## Conditioned Plasmax medium of human 786-O renal carcinoma cells versus HK2 kidney epithelial cells

786-O is a clear cell renal cell carcinoma line that lacks functional VHL, and HK2 is an immortalised human proximal tubule epithelial line used as a non-cancer kidney reference. Both were grown for 24 hours in Plasmax, a medium whose nutrient levels resemble human plasma, with 2.5% fetal bovine serum. The spent medium was then analysed by HILIC LC-MS. Metabolite levels in conditioned medium reflect the starting medium plus whatever the cells took up or released.

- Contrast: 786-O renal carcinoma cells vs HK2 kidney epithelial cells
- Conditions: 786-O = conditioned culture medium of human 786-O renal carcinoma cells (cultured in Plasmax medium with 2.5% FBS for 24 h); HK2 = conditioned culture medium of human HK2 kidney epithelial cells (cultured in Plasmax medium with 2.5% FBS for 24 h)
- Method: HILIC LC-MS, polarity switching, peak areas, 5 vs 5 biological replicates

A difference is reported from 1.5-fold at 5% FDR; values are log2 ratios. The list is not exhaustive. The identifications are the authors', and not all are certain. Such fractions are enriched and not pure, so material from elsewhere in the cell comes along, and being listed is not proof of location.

Of 61 compounds tested, 1 was higher and 4 lower in “786-O” than in “HK2”.

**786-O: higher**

| Name | Log2 fold change | Consistent replicates |
| --- | --- | --- |
| Orotic acid | +0.9 | 5/5 |

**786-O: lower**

| Molecule | Log2 fold change | Consistent replicates |
| --- | --- | --- |
| N-Acetylaspartic acid | -3.8 | 5/5 |
| Phosphocholine | -1.1 | 5/5 |
| N-Acetylglutamic acid | -0.9 | 5/5 |
| 4-Hydroxyphenylpyruvic acid | -0.7 | 5/5 |

N-acetylaspartate is much lower in 786-O medium than in HK2 medium, while orotate, an intermediate of de novo pyrimidine synthesis, is higher. A comparison of two conditioned media cannot by itself show whether a metabolite was consumed or released, since that needs the cell-free medium as a reference.